**SPP2 (Sucrose-phosphatase 2), Oryza sativa**

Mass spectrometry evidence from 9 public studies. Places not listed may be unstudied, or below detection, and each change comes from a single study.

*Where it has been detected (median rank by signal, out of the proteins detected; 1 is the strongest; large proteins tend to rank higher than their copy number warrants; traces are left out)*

• leaf (Oryza sativa with Magnaporthe oryzae)	#240 of 2300 (1 study)
• anther	#290 of 1700 (1 study)
• seedling	#550 of 4200 (1 study)
• leaf	#590 of 4500 (6 studies, 190 to 1200)
• shoot (Oryza sativa with Rhizoctonia solani)	#780 of 4300 (1 study)
• shoot	#820 of 4300 (1 study)
• seed	#1500 of 6000 (1 study)

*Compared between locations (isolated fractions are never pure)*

• Oryza sativa | seed vs leaf | 1.9-fold lower (n=3)